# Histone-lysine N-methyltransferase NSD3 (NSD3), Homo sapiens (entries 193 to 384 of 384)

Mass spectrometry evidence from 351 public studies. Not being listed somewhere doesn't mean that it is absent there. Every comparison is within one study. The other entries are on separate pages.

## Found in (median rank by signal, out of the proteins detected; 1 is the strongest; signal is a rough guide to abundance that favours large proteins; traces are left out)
- memory T cells	no. 3600 of 5500 (1 study)
- CD34+ hematopoietic stem/progenitor cells	no. 4000 of 7000 (1 study)
- MCF7 and T47D cells	no. 4200 of 7400 (1 study)
- iPSC-derived neurons	no. 4400 of 8200 (2 studies, 4100 to 4800)
- OVCAR-3 cells	no. 4600 of 8700 (2 studies, 4000 to 5100)
- THP-1 cells (Homo sapiens with Semliki Forest virus)	no. 3400 of 4900 (1 study)
- NCI-H1975 cells	no. 4400 of 7900 (1 study)
- SW480 cells	no. 4500 of 8500 (2 studies, 4500 to 4600)
- osteoblasts	no. 4100 of 7100 (1 study)
- T-REx-293 cells	no. 4700 of 8900 (1 study)
- lentoid bodies	no. 4600 of 8700 (1 study)
- kidney tubular epithelial cells	no. 4800 of 9200 (1 study)
- SK-MEL-2 cells	no. 4500 of 8000 (1 study)
- T47D cells	no. 4200 of 6900 (1 study)
- Hs 578T cells	no. 3800 of 5600 (2 studies, 3700 to 3800)
- Ramos cells	no. 4100 of 6600 (1 study)
- Ewing sarcoma xenograft tumors (Homo sapiens with Mus musculus)	no. 3800 of 5600 (1 study)
- BLM cells	no. 4500 of 7700 (1 study)
- HFFF2 cells	no. 4200 of 6700 (1 study)
- naive T cells	no. 3700 of 5400 (1 study)
- A673 cells	no. 4100 of 6300 (1 study)
- HEK293 Flp-In cells	no. 4700 of 8400 (1 study)
- mesenchymal stem cells	no. 4100 of 6300 (1 study)
- U-87 MG cells	no. 4600 of 7900 (2 studies, 4300 to 4800)
- bone marrow plasma cells	no. 4000 of 5900 (1 study)
- MDA-MB-231 cells	no. 4500 of 7300 (6 studies, 3200 to 6400)
- LNCaP cells	no. 4900 of 8800 (1 study)
- RPMI-8226 cells	no. 4100 of 6200 (2 studies, 3200 to 5000)
- iPSC-derived cardiac cells	no. 4400 of 6800 (1 study)
- Merkel cell carcinoma xenograft tumor (Homo sapiens with Mus musculus)	no. 5500 of 11000 (1 study)
- A549-hACE2 cells (Homo sapiens with Severe acute respiratory syndrome coronavirus 2)	no. 4400 of 6700 (1 study)
- A549-hACE2 cells	no. 4400 of 6700 (1 study)
- U1 cells (Homo sapiens with Human immunodeficiency virus 1)	no. 4300 of 6400 (1 study)
- cancer-associated fibroblasts	no. 4400 of 6700 (2 studies, 4300 to 4400)
- MIA PaCa-2 cells	no. 4700 of 7800 (2 studies, 4600 to 4900)
- OV81.2 cells	no. 4600 of 7200 (1 study)
- KM12SM cells	no. 4400 of 6700 (1 study)
- pancreas	no. 4300 of 6200 (1 study)
- ovarian clear cell carcinoma cells	no. 4300 of 6100 (1 study)
- AsPC-1 cells	no. 4500 of 6700 (1 study)
- skin tumor	no. 4400 of 6500 (1 study)
- PSN1 cells	no. 5200 of 8900 (1 study)
- MEG-01 cells	no. 4800 of 7400 (1 study)
- KM12C cells	no. 4600 of 6800 (1 study)
- HFFF2 cells (Homo sapiens with Human betaherpesvirus 5)	no. 4600 of 6800 (1 study)
- DLD-1 cells	no. 5400 of 9300 (2 studies, 5300 to 5500)
- melanoma cells	no. 4900 of 7400 (1 study)
- WM239A cells	no. 4800 of 7200 (1 study)
- HT-29 cells	no. 5200 of 8300 (4 studies, 3600 to 5900)
- NCI-H2030 cells	no. 5000 of 7900 (1 study)
- NCI-H1568 cells	no. 4800 of 7200 (1 study)
- mesangial cells	no. 4700 of 6800 (1 study)
- embryoid bodies	no. 4900 of 7200 (1 study)
- Ewing sarcoma cells	no. 5100 of 7300 (1 study)
- trophectoderm-like cells	no. 5600 of 8600 (1 study)
- PC-3 cells	no. 5900 of 9000 (1 study)
- cultured cancer cells	no. 5700 of 8300 (1 study)

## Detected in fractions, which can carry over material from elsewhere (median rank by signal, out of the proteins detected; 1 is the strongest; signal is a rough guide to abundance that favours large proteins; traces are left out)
- HL-60 cells, SMA-resistant membranes	no. 160 of 1400 (1 study)
- Huh7 cells, nucleus	no. 400 of 4200 (1 study)
- RPE1 cells, chromatin	no. 660 of 4600 (1 study)
- HEK293 cells, chromatin	no. 660 of 4500 (1 study)
- fibroblasts, nucleus (Homo sapiens with Murine respirovirus)	no. 980 of 6600 (1 study)
- fibroblasts, nucleus	no. 990 of 6600 (1 study)
- KBM-7 cells, chromatin	no. 850 of 3200 (1 study)
- HEK293F cells, nucleus	no. 1300 of 5100 (1 study)

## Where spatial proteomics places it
- nucleus	NCI-H1975 cells, NCI-H2009 cells, NCI-H727 cells, HEK293 cells
- chromatin	U2OS cells, A549 cells

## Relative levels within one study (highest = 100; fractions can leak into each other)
- bone cancer cell lines 100, autonomic ganglia cancer cell lines 88, esophagus cancer cell lines 75, haematopoietic and lymphoid cancer cell lines 66, down to pleura cancer cell lines 34
- HCC1569 cells 100, BT-549 cells 100, HCC1187 cells 91, LCC2 cells 76, down to HCC70 cells 44
- HCC38 cells 100, T47D cells 76, CAL-51 cells 71, MDA-MB-157 cells 66, down to MCF7 cells 52
- HCC1599 cells 100, BT-549 cells 73, MDA-MB-453 cells 59, SUM185PE cells 57, down to MDA-MB-468 cells 48
- RKO cells 100, induced pluripotent stem cells 62, HT-29 cells 46
- KG-1 cells 100, KG-1a cells 55, OCI-AML2 cells 43, PL-21 cells 37, down to THP-1 cells 7
- MOLT-3 cells 100, P12-ICHIKAWA cells 89, ALL-SIL cells 85, ALL-PO cells 84, down to Kasumi-2 cells 41
- COR-L24 cells 100, KYSE-270 cells 67, SU.86.86 cells 48, TT cells 40
- induced pluripotent stem cells 100, HUVEC 21, iPSC-derived endothelial cells 18
- SK-MEL-147 cells 100, A431 cells 94, Jurkat cells 92, K562 cells 76, down to NCI-H2030 cells 40
- HPAC cells 100, SW1990 cells 97, AsPC-1 cells 40, MIA PaCa-2 cells 37, down to PANC-1 cells 4
- fractions of neural stem cells: nucleus 100, whole 6, cytosol 3

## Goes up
- human A673 Ewing sarcoma cells with doxycycline-inducible EWSR1-FLI1 shRNA | doxycycline-induced EWSR1-FLI1 knockdown vs untreated | 1.7-fold (n=3)
- 10-week cortical organoids differentiated from human induced pluripotent stem cells vs human induced pluripotent stem cells (UCLiOO017-A-1 line) | cortical organoids (IDMA medium) vs undifferentiated iPSCs | 1.7-fold (n=3)
- embryoid bodies differentiated from human hi12 iPSCs vs human hi12 induced pluripotent stem cells | embryoid bodies vs iPSCs | 1.6-fold (n=3)
- crude chromatin fraction of human HEK293 cells | heat shock vs control | 1.8-fold (n=3)
- human HFFF-TERT fibroblasts | MG132 (from 2 h after infection) vs no MG132, in vaccinia virus infection at 12 h | 1.3-fold (n=3)
- human hiPSC-derived Ngn2-induced neurons vs human hiPSCs | Ngn2-induced neurons (18 days) vs hiPSCs | 3-fold (n=2)
- H9 human embryonic stem cells differentiating into induced neurons by NGN2 induction | day 1 vs day 0 of neuronal differentiation | 1.4-fold (n=2)
- H9 human embryonic stem cells differentiating into induced neurons by NGN2 induction | day 8 vs day 0 of neuronal differentiation | 1.5-fold (n=2)
- H9 human embryonic stem cells differentiating into induced neurons by NGN2 induction | day 10 vs day 0 of neuronal differentiation | 1.5-fold (n=2)
- H9 human embryonic stem cells differentiating into induced neurons by NGN2 induction | day 12 vs day 0 of neuronal differentiation | 1.6-fold (n=2)
- human KOLF2.1J iPSCs differentiated into neurons in culture | day 3 of neuronal differentiation vs undifferentiated iPSCs | 3-fold (n=5)
- human KOLF2.1J iPSCs differentiated into neurons in culture | day 7 of neuronal differentiation vs undifferentiated iPSCs | 3.3-fold (n=5)
- human KOLF2.1J iPSCs differentiated into neurons in culture | day 10 of neuronal differentiation vs undifferentiated iPSCs | 2.2-fold (n=5)
- human KOLF2.1J iPSCs differentiated into neurons in culture | day 14 of neuronal differentiation vs undifferentiated iPSCs | 2.1-fold (n=5); this study has 2 more such comparisons
- human NGN3-inducible iPSC-derived neurons (NGN3m line) differentiated in culture | day 5 vs day 0 of doxycycline-induced NGN3 differentiation | 2.6-fold (n=3)
- human NGN3-inducible iPSC-derived neurons (NGN3m line) differentiated in culture | day 5 vs day 3 of doxycycline-induced NGN3 differentiation | 1.9-fold (n=3)
- human Ff-I01 iPSCs differentiated into hepatocyte-like cells in 2D culture | day 7 of differentiation vs day 0 iPSCs | 1.6-fold (n=3)
- human Ff-I01 iPSCs differentiated into hepatocyte-like cells in 2D culture | day 9 of differentiation vs day 0 iPSCs | 1.5-fold (n=3)
- human Ff-I01 iPSCs differentiated into hepatocyte-like cells in 2D culture | day 11 of differentiation vs day 0 iPSCs | 1.3-fold (n=3)
- early-stage non-small cell lung cancer tumours | large cell neuroendocrine carcinoma vs adenocarcinoma | 1.6-fold (n=10)
- human U1 promonocytic cells latently infected with HIV-1 | DON plus prostratin vs untreated | 1.3-fold (n=3)

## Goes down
- human 1BR3-hTERT immortalized fibroblasts | 6 Gy irradiation (48 h) vs untreated, in PBRM1 knockout cells | 1.6-fold (n=2)
- human A375 melanoma cells | CR-1-31-B (10 nM, 36 h) vs DMSO | quantified only in A375 DMSO (n=4)
- human A549 cells | PR8 virus with NS1 F103/M106 infection vs mock | quantified only in mock (n=6)
- human A549-ACE2 cells | tubercidin vs DMSO, SARS-CoV-2 infected | 1.6-fold (n=4)
- human ASC/TERT1 adipose-derived mesenchymal stem cells carrying an empty vector | osteogenic induction for 14 days vs growth medium (day 0), mock control cells | 2.3-fold (n=3)
- primary B cells isolated from human peripheral blood and cultured | EBV infection (2 days) vs uninfected | 1.4-fold (n=3)
- primary B cells isolated from human peripheral blood and cultured | EBV infection (4 days) vs uninfected | 1.7-fold (n=3)
- primary B cells isolated from human peripheral blood and cultured | EBV infection (7 days) vs uninfected | 1.8-fold (n=3)
- primary B cells isolated from human peripheral blood and cultured | EBV infection (14 days) vs uninfected | 1.8-fold (n=3)
- primary B cells isolated from human peripheral blood and cultured | EBV infection (28 days) vs uninfected | 1.9-fold (n=3)
- human Calu-3 cells | SARS-CoV-2 infection (24 h) vs mock | 1.5-fold (n=3)
- 10-week cortical organoids differentiated from human induced pluripotent stem cells vs human induced pluripotent stem cells (UCLiOO017-A-1 line) | cortical organoids (BrainPhys medium) vs undifferentiated iPSCs | 3.2-fold (n=3)
- human H9 embryonic stem cells grown on Matrigel after passage on mouse feeder fibroblasts | DAP5 shRNA knockdown vs non-targeting shRNA | 1.8-fold (n=4)
- FACS-sorted erythroid cells from in vitro differentiation of human CD34+ hematopoietic stem and progenitor cells | orthochromatic stage vs polychromatophilic stage | 1.8-fold (n=4)
- human HCT116 cells with auxin-inducible degron-tagged UPF1 | auxin-induced UPF1 depletion (24 h) vs DMSO | 1.8-fold (n=4)
- human HT29 colorectal cancer cells | PHD2 and GSTP1 double knockout vs control | 1.7-fold (n=3)
- proliferative early-passage human IMR90 lung fibroblasts | Inflachromene (5 days) vs untreated | 2.8-fold (n=3)
- proliferative early-passage human IMR90 lung fibroblasts | serum starvation (0.01% FBS, 1 day) vs complete medium | 1.7-fold (n=3)
- proliferative early-passage human IMR90 lung fibroblasts | hydrogen peroxide (2 h, lysed 24 h later) vs untreated | 1.6-fold (n=3)
- human iPSC-derived endothelial cells vs human induced pluripotent stem cells | iPSC-derived endothelial cells (day 21) vs undifferentiated iPSCs | 5.4-fold (n=3)
- human iPSC-derived (KOLF2.1J) neurons differentiated for 21 days | H1N1 (MOI 5, 5 days) vs mock infection | 1.8-fold (n=3)
- human Ff-I01 iPSCs differentiated into hepatocyte-like cells in 2D culture | day 21 of differentiation vs day 0 iPSCs | 1.8-fold (n=3)
- human K029A melanoma cells | chronic BRAF-inhibitor resistant vs parental, both DMSO-treated | 1.4-fold (n=3)
- NP-40-soluble proteins of human K562 cells | heat shock (0 h recovery) vs mock shock | 1.5-fold (n=3)
- NP-40-soluble proteins of human K562 cells | heat shock (1 h recovery) vs mock shock | 1.5-fold (n=3)
- lysosomes isolated by Lyso-IP from human K562 CRISPRi cells (total lysosomal extract) | ATP6V1E1 knockdown vs non-targeting control | 2.8-fold (n=3)
- immortalized human KM155C25 skeletal muscle satellite cells | differentiation day 3 (72 h) vs proliferating myoblasts (day -1) | 1.4-fold (n=3)
- immortalized human KM155C25 skeletal muscle satellite cells | differentiation day 4 (96 h) vs proliferating myoblasts (day -1) | 1.5-fold (n=3)
- human MCF10A cells | TGF-β1 (10 days) vs untreated | 1.4-fold (n=2)
- human MCF7 breast cancer cells | STARD7 shRNA knockdown vs control shRNA | 2.4-fold (n=3)
- human MDA-MB-231 breast cancer cells | palbociclib (7 days) vs DMSO, in serum-containing medium | 1.7-fold (n=2)
- human MDA-MB-231 breast cancer cells | palbociclib (7 days) vs DMSO, serum-free medium for the last 24 h | 1.7-fold (n=3)
- human NCI-H1944 lung adenocarcinoma cells | IFN-γ (48 h) vs no IFN-γ, both with negative control siRNA | 1.3-fold (n=3)
- human NCI-H1944 lung adenocarcinoma cells | IFN-γ (48 h) vs no IFN-γ, both with PTP4A1 siRNA | 1.3-fold (n=3)
- hSYN1::dTomato-positive cells FACS-sorted from telencephalic organoids grown from human H9 dual reporter stem cells | day 120 vs day 40 in hSYN1::dTomato+ neurons | 1.3-fold (n=3)
- human OMM2.5 uveal melanoma cells expressing Cas9 with a doxycycline-inducible CDS2 sgRNA | doxycycline-induced CDS2 knockout vs DMSO vehicle | 1.5-fold (n=3)
- human PaTu-8902 pancreatic cancer cells | 5 uM brequinar (7 days) vs DMSO | 1.4-fold (n=3)
- human ReNcell neural stem cells differentiated into neurons | day 18 vs day 0 of neuronal induction, 2D culture | 1.7-fold (n=2)
- human SH-SY5Y neuroblastoma cells | differentiation for 10 days vs undifferentiated, wild type | 1.9-fold (n=3)
- human SKBR3 cells | 10-fold excess cysteine vs complete medium (24 h) | 2.2-fold (n=3)
- human SW1222 colorectal cancer cells | hypoxia vs normoxia, both at pH 6.4 | 1.7-fold (n=3)
- human SW1222 colorectal cancer cells | acidic pH 6.4 vs pH 7.4, both in hypoxia | 1.6-fold (n=3)
- human WaGa Merkel cell carcinoma cells | TA shRNA knockdown vs no knockdown, both with doxycycline for 9 days | quantified only in control (n=3)
- human WI-38 fibroblast cells | aging vs control | 3-fold

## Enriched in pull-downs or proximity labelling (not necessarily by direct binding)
- streptavidin pull-downs of biotinylated proteins from human A549 cells expressing BRD9-TurboID vs streptavidin pull-downs of biotinylated proteins from human A549 cells expressing mCherry-TurboID | BRD9-TurboID vs mCherry-TurboID control | 10-fold (n=3)
- streptavidin pull-downs of biotinylated proteins from human ARPE-19 cells stably expressing BirA* fusions | TMEM98-BirA* pull-down vs BirA* alone | quantified only in TMEM98-BirA* (n=3)
- streptavidin pull-downs from human HEK293 cells | EHMT2-BirA*Flag pull-down vs BirA*Flag alone | 7.7-fold (n=3)
- streptavidin pull-downs from human HEK293 cells | BirA*Flag-tLT330 pull-down vs BirA*Flag alone | 4.3-fold (n=3)
- streptavidin pull-downs from human HEK293 cells | tLT330-BirA*Flag pull-down vs BirA*Flag alone | 4.7-fold (n=3)
- streptavidin pull-downs of biotinylated proteins from human HEK293T cells expressing miniTurbo fusions | MAFG miniTurbo pull-down (DMSO) vs NLS-miniTurbo control | quantified only in MAFG DMSO (n=2)
- neutravidin pull-downs of biotinylated proteins from human NB4 cells expressing BirA ligase | C/EBPα p42-BirA vs BirA alone | 3.9-fold (n=8)
- neutravidin pull-downs of biotinylated proteins from human NB4 cells expressing BirA ligase | C/EBPα p30-BirA vs BirA alone | 3.2-fold (n=4)
- streptavidin pull-downs of biotinylated proteins from human RKO cells expressing TurboID-TRIM52 vs streptavidin pull-downs of biotinylated proteins from human RKO cells expressing TurboID-EGFP | TurboID-TRIM52 pull-down vs TurboID-EGFP pull-down, both with epoxomicin | quantified only in TRIM52 epoxomicin (n=3)
- streptavidin pull-downs from human U2OS Flp-In T-REx cells expressing TurboID fusions, induced with tetracycline for 24 h | TurboID-TAp53β pull-down vs TurboID alone | quantified only in TAp53β (n=3)
- streptavidin pull-downs from human U2OS Flp-In T-REx cells expressing TurboID fusions, induced with tetracycline for 24 h | TurboID-Δ133p53α pull-down vs TurboID alone | quantified only in Δ133p53α (n=3)
- streptavidin pull-downs from human U2OS Flp-In T-REx cells expressing TurboID fusions, induced with tetracycline for 24 h | TurboID-Δ133p53β pull-down vs TurboID alone | quantified only in Δ133p53β (n=3)
- streptavidin pull-downs from human U2OS Flp-In T-REx cells expressing TurboID fusions, induced with tetracycline for 24 h | TurboID-Δ40p53α pull-down vs TurboID alone | quantified only in Δ40p53α (n=3)
- streptavidin pull-downs after antibody-targeted ProtA-Turbo biotinylation in human U937 cells | H3K9me3-targeted ProtA-Turbo vs IgG-targeted control | 150-fold (n=3)

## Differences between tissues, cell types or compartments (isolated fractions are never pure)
- Homo sapiens A549 cells | late vs early endosomes, infected without amphotericin B | 1.8-fold higher (n=3)
- Homo sapiens CD4+ T cells | nucleus vs cytosol, resting cells | 7.3-fold higher (n=3)
- Homo sapiens cultured cells | nucleus vs cytoplasm in mock-infected cells | quantified only in mock nucleus (n=4)
- Homo sapiens | HUVECs vs iPSCs | 4.4-fold lower (n=3)
- human neural stem cells | nucleus vs whole cell input | 14-fold higher (n=4)
- human neural stem cells | nucleus vs cytosol | 29-fold higher (n=4)
- Homo sapiens | RKO cells vs iPSCs | 1.6-fold higher (n=3)

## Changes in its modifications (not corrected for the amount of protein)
- K413 acetylation (Q9BZ95): human JJN3 multiple myeloma cells | KANSL2 knockout vs wild type | 1.3-fold lower (n=4)
- K554 acetylation (Q9BZ95): human HAP1 cells | MS-275 (3 µM, 24 h) vs untreated | 1.3-fold lower (n=3)
- K790 acetylation (Q9BZ95): human JJN3 multiple myeloma cells | KANSL2 knockout vs wild type | 1.5-fold lower (n=4)
- S150 phosphorylation (Q9BZ95): human MDA-MB-231 breast cancer cells | 500 nM HSND80 (24 h) vs DMSO | 1.9-fold lower (n=4)
- S457 phosphorylation (Q9BZ95): human BL-2 Burkitt lymphoma cells | 30 min anti-IgM stimulation vs unstimulated, both with DMSO solvent | 1.4-fold higher (n=2)
- S478 phosphorylation (Q9BZ95): human cardiac myocytes (HCM) in culture | 10% serum (10 min) vs untreated | 16-fold higher (n=4)
- S498 phosphorylation (Q9BZ95): human BL-2 Burkitt lymphoma cells | 30 min anti-IgM stimulation vs unstimulated, both with DMSO solvent | 1.4-fold lower (n=2)
- S560 phosphorylation (Q9BZ95): human BL-2 Burkitt lymphoma cells | 30 min anti-IgM stimulation vs unstimulated, both with DMSO solvent | 1.3-fold lower (n=2)
- S561 phosphorylation (Q9BZ95): human MIA PaCa-2 pancreatic cancer cells | MRTX1257 (24 h) vs DMSO | 1.3-fold lower (n=4)
- S561 phosphorylation (Q9BZ95): human SW-480 colorectal adenocarcinoma cells | LB-100 (4 µM, 12 h) vs untreated | 1.7-fold lower (n=4)
- S585 phosphorylation (Q9BZ95): human D425 medulloblastoma cells | Prostetin (250 nM, 1 h) vs DMSO, both stimulated with bFGF | 1.3-fold higher (n=3)
- S585 phosphorylation (Q9BZ95): human pluripotent stem cells differentiating into cerebral organoids | 1 day vs 0 min of differentiation | 1.4-fold higher (n=4)
- S585 phosphorylation (Q9BZ95): human pluripotent stem cells differentiating into cerebral organoids | 4 days vs 0 min of differentiation | 1.4-fold higher (n=4)
- S585 phosphorylation (Q9BZ95): human pluripotent stem cells differentiating into cerebral organoids | 8 days vs 0 min of differentiation | 1.6-fold higher (n=4)
- S587 phosphorylation (Q9BZ95): human BL-2 Burkitt lymphoma cells | 30 min anti-IgM stimulation vs unstimulated, both with DMSO solvent | 1.8-fold lower (n=2)
- S590 phosphorylation (Q9BZ95): human BL-2 Burkitt lymphoma cells | 30 min anti-IgM stimulation vs unstimulated, both with DMSO solvent | 1.4-fold lower (n=2)
- S637 phosphorylation (Q9BZ95): human BT-474 cells | 10% serum (10 min) vs untreated | 9.5-fold higher (n=4)
- S637 phosphorylation (Q9BZ95): human cardiac myocytes (HCM) in culture | 10% serum (10 min) vs untreated | 7.5-fold higher (n=4)
- S637 phosphorylation (Q9BZ95): human DLD-1 cells | 10% serum (10 min) vs untreated | 13-fold higher (n=4)
- T148 phosphorylation (Q9BZ95): human RPE-1 retinal pigment epithelial cells | DYRK1A(WT)-SFB overexpression vs parental | 2-fold lower (n=4)
- T148 phosphorylation (Q9BZ95): human RPE-1 retinal pigment epithelial cells | kinase-dead DYRK1A(K188R)-SFB vs wild-type DYRK1A-SFB overexpression | 1.6-fold higher (n=4)
- T456 phosphorylation (Q9BZ95): human cardiac myocytes (HCM) in culture | 10% serum (10 min) vs untreated | 21-fold higher (n=4)
- T456 phosphorylation (Q9BZ95): human HaCaT cells | 10% serum (10 min) vs untreated | 180-fold higher (n=4)
- T547 phosphorylation (Q9BZ95): human BL-2 Burkitt lymphoma cells | 30 min anti-IgM stimulation vs unstimulated, both with DMSO solvent | 1.6-fold lower (n=2)
- T583 phosphorylation (Q9BZ95): human retinal pigment epithelial cells | USP7 inhibitor (2 h) vs untreated | 1.4-fold lower (n=3)
- T583 phosphorylation (Q9BZ95): human retinal pigment epithelial cells | okadaic acid vs untreated | 1.5-fold lower (n=3)
- T638 phosphorylation (Q9BZ95): human cardiac myocytes (HCM) in culture | 10% serum (10 min) vs untreated | 9.7-fold higher (n=4)